# PHKA1 (Phosphorylase b kinase regulatory subunit), Equus caballus

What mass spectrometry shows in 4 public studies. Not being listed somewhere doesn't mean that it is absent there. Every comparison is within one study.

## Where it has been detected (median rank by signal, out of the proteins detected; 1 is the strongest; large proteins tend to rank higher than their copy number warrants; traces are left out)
  right ventricle; no. 730 of 4600 (1 study)
  right atrium; no. 760 of 3900 (2 studies, 590 to 940)
  left atrium; no. 770 of 3100 (3 studies, 560 to 1100)
  left ventricle; no. 1100 of 3600 (2 studies, 860 to 1300)
  articular cartilage; no. 2000 of 3000 (1 study)